Bacillus subtilis ytlP (RNA 2',3'-cyclic phosphodiesterase)

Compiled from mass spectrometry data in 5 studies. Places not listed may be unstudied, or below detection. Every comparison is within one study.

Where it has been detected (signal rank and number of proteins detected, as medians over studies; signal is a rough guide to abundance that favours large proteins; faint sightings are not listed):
spores and germinating cells: #550 of 1500 (1 study)
spores: #750 of 1300 (1 study)
cultured cells: #1300 of 2200 (1 study)
pellicle biofilm: #1600 of 2500 (1 study)

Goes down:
Bacillus subtilis PY79 cells with clean deletion of rsbRA-rsbS and all other stressosome components | 3% ethanol (60 min) vs untreated, in stressosome deletion strain | quantified only in Deletion untreated (n=3)